Title: EF-hand domain-containing family member C2 (Efhc2) in Mus musculus

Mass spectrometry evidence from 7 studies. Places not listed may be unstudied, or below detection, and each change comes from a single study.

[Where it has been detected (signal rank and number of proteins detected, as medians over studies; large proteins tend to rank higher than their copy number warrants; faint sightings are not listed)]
  sperm | #690 of 4600 (2 studies, 250 to 1100)
  testis | #3100 of 8400 (1 study)
  brain | #4500 of 7400 (1 study)
  lung | #5300 of 9700 (1 study)
  forebrain | #4900 of 7600 (1 study)

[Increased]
  postnatal day 5 vs day 2, in oocytes isolated from mouse ovaries: quantified only in P5 (n=6)